Title: P02752 Riboflavin-binding protein in Gallus gallus

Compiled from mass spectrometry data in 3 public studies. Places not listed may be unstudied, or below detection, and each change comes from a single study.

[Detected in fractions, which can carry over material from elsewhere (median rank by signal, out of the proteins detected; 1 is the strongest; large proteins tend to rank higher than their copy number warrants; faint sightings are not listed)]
- egg yolk, extracellular vesicles	#19 of 490 (1 study)

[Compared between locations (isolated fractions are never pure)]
- migrasomes (collagen) vs cell body, in Gallus gallus embryo cells: 2.9-fold higher (n=3)

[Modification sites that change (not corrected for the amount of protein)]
- S204 phosphorylation (P02752): diapause (cold storage at 16 °C for about a week) vs fresh, in chicken embryos (blastoderm): 1.5-fold higher (n=3)
- S204 phosphorylation (P02752): 4 h incubation at 37.8 °C vs diapause, in chicken embryos (blastoderm): 1.5-fold lower (n=3)
- S204+S205+S212+S213+S214 phosphorylation (P02752): 4 h incubation at 37.8 °C vs diapause, in chicken embryos (blastoderm): 1.3-fold lower (n=3)
- S205+S208+S213 phosphorylation (P02752): 4 h incubation at 37.8 °C vs diapause, in chicken embryos (blastoderm): 1.5-fold lower (n=3)
- S208+S212+S213+S214 phosphorylation (P02752): 4 h incubation at 37.8 °C vs diapause, in chicken embryos (blastoderm): 1.4-fold lower (n=3)
- S212+S213+S214 phosphorylation (P02752): 4 h incubation at 37.8 °C vs diapause, in chicken embryos (blastoderm): 1.4-fold lower (n=3)
- S213+S214 phosphorylation (P02752): diapause (cold storage at 16 °C for about a week) vs fresh, in chicken embryos (blastoderm): 1.4-fold higher (n=3)
- S213+S214 phosphorylation (P02752): 4 h incubation at 37.8 °C vs diapause, in chicken embryos (blastoderm): 1.6-fold lower (n=3)
- S214 phosphorylation (P02752): 4 h incubation at 37.8 °C vs diapause, in chicken embryos (blastoderm): 1.6-fold lower (n=3)